== TG 12:0_18:1_18:2 ==

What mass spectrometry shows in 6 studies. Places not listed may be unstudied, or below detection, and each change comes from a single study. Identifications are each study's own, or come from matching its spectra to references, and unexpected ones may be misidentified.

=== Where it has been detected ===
whole body (Haemonchus contortus): 1 study
blood plasma (Homo sapiens): 1 study
bone (Homo sapiens): 1 study
blood (Homo sapiens): 1 study
white adipose tissue (Mus musculus): 1 study
retina (Mus musculus): 1 study